Targeted metabolite panel in human CD22-CAR CD8 T cells carrying a PRODH2(Stop) control knock-in

Human primary CD8 T cells were edited with Cas9 ribonucleoprotein and given an AAV template that knocks in a CD22-targeting chimeric antigen receptor together with a PRODH2 sequence disrupted by a stop codon, so they serve as a control for PRODH2 overexpression. Metabolites were extracted from equal cell numbers in cold 80% methanol. They were measured by targeted HILIC triple-quadrupole LC-MS in positive mode, covering proline metabolism and central T cell metabolism.

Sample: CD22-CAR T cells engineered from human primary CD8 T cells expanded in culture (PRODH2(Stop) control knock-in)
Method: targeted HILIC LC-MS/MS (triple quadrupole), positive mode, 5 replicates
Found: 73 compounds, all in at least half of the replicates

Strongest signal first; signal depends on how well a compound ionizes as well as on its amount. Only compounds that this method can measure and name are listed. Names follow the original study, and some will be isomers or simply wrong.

| rank | molecule |
| --- | --- |
| 1 | Valine |
| 2 | 4-Hydroxyproline |
| 3 | Arginine |
| 4 | Proline |
| 5 | Glutamine |
| 6 | Pentulose phosphate |
| 7 | Alanine |
| 8 | Spermine |
| 9 | 2-Oxoglutaramic acid |
| 10 | Histidine |
| 11 | Phenylalanine |
| 12 | ADP |
| 13 | Pyroglutamic acid |
| 14 | Glutamic acid |
| 15 | Aminoadipic acid |
| 16 | NADP+ |
| 17 | GMP |
| 18 | 4-Aminobutyraldehyde |
| 19 | Taurine |
| 20 | Guanine |
| 21 | 6-Phosphogluconic acid |
| 22 | Pyruvic acid |
| 23 | Oxaloacetic acid |
| 24 | Glutathione |
| 25 | Hexose phosphate |
| 26 | Creatine |
| 27 | Glucose |
| 28 | Cysteine |
| 29 | AMP |
| 30 | Isoleucine |
| 31 | N-Acetylglutamic acid |
| 32 | GDP |
| 33 | Phosphoenolpyruvic acid |
| 34 | Hydroxypyruvic acid |
| 35 | Glyoxylic acid |
| 36 | Methionine |
| 37 | Tyrosine |
| 38 | Citric acid or Isocitric acid |
| 39 | Acetoacetic acid |
| 40 | Methylhistidine |
| 41 | Fumaric acid |
| 42 | Tryptophan |
| 43 | Citrulline |
| 44 | Asparagine |
| 45 | Carnitine |
| 46 | Succinic acid |
| 47 | Dihydroxyacetone phosphate |
| 48 | NAD+ |
| 49 | Cystathionine |
| 50 | Carnosine |
| 51 | Lactic acid |
| 52 | Malic acid |
| 53 | ATP |
| 54 | Inosine |
| 55 | PRPP |
| 56 | HMG-CoA |
| 57 | UDP-glucose |
| 58 | 4-Hydroxyglutamic acid |
| 59 | Argininosuccinic acid |
| 60 | Fructose bisphosphate |
| 61 | 3-Hydroxybutyric acid |
| 62 | NADH |
| 63 | Glycine |
| 64 | Acetoacetyl-CoA |
| 65 | 3-Phosphoserine |
| 66 | GTP |
| 67 | Xylose |
| 68 | Malonyl-CoA |
| 69 | Threonine |
| 70 | Adenylosuccinic acid |
| 71 | cAMP |
| 72 | NADPH |
| 73 | Creatinine |

Free amino acids lead the list, with valine, arginine, proline and glutamine near the top, alongside 4-hydroxyproline, which belongs to the proline-catabolism branch this panel was built to follow. Signal from a targeted triple-quadrupole panel depends on how well each compound ionizes, so the order only roughly reflects true cellular amounts. This may explain why ATP ranks well below ADP.